**Felis catus Leucine rich repeat containing 47 (LRRC47)**

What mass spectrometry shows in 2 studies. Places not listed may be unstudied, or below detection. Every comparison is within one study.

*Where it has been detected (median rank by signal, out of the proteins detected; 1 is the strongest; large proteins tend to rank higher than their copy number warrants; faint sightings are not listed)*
  connective tissue | #910 of 1800 (1 study)
  skeletal muscle | #1200 of 2100 (1 study)
  oocytes | #1700 of 3200 (1 study)